TG 14:0_32:2

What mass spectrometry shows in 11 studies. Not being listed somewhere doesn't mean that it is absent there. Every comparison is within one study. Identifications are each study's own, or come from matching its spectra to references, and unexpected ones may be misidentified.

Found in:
  blood plasma (Homo sapiens): 4 studies
  melanoma xenograft tumor (Homo sapiens with Mus musculus): 1 study
  blood serum (Homo sapiens): 1 study
  umbilical cord blood plasma (Homo sapiens): 1 study
  MCF-7 cells (Homo sapiens): 1 study
  T-47D cells (Homo sapiens): 1 study
  A549 cells (Homo sapiens): 1 study
  blood plasma (Mus musculus): 1 study
  liver (Mus musculus): 1 study

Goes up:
  plasma of mice bearing A375 human melanoma xenografts | long-chain triglyceride ketogenic diet vs control diet | 3.3x (n=11)
  plasma of mice bearing A375 human melanoma xenografts | LCT-MCT ketogenic diet vs control diet | 2.5x (n=10)
  plasma of mice bearing WM3000 human melanoma xenografts | long-chain triglyceride ketogenic diet vs control diet | 4.2x (n=12)
  plasma of mice bearing WM3000 human melanoma xenografts | LCT-MCT ketogenic diet vs control diet | 3.8x (n=12); this study has 2 more such comparisons
  bone marrow-derived macrophages from male C57BL/6J mice | TLR2 ligand (48 h) vs no ligand, both preloaded with acetylated LDL | 2.8x (n=4)
  bone marrow-derived macrophages from male C57BL/6J mice | TLR3 ligand (48 h) vs no ligand, both preloaded with acetylated LDL | 7.3x (n=4)
  bone marrow-derived macrophages from male C57BL/6J mice | TLR4 ligand (48 h) vs no ligand, both preloaded with acetylated LDL | 18x (n=4)
  bone marrow-derived macrophages from male C57BL/6J mice | TLR7 ligand (48 h) vs no ligand, both preloaded with acetylated LDL | 16x (n=4)
  bone marrow-derived macrophages from male C57BL/6J mice | TLR9 ligand (48 h) vs no ligand, both preloaded with acetylated LDL | 4.5x (n=4)

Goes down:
  human T-47D breast cancer cells | giredestrant (1 nM, 7 days) vs DMSO | 1.7x (n=4)
  human T-47D breast cancer cells | palbociclib (200 nM, 7 days) vs DMSO | 1.6x (n=4)
  human T-47D breast cancer cells | giredestrant plus palbociclib (7 days) vs DMSO | 2.4x (n=4)